# NCU01241 (Mitochondrial carrier protein), Neurospora crassa

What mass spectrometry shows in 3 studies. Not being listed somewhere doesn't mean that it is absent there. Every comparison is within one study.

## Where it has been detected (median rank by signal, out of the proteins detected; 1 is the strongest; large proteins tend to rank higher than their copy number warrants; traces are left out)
• cultured cells  no. 390 of 3200 (2 studies, 300 to 470)
• mycelium  no. 420 of 3600 (1 study)
• conidia  no. 600 of 3600 (1 study)